I7G4Q2 Macaca fascicularis brain cDNA clone: QtrA-18223, similar to human tropomyosin 4 (TPM4), mRNA, RefSeq: NM_003290.1, Macaca fascicularis

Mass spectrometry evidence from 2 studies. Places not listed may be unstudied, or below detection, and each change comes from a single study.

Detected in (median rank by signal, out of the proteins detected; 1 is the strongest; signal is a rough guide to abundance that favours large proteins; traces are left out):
- cerebral cortex — rank 460 of 5300 (1 study)
- spinal cord — rank 480 of 5200 (1 study)

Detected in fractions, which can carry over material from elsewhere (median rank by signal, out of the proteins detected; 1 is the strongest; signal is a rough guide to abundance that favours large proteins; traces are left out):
- cerebral cortex, synaptosomes — rank 720 of 7900 (1 study)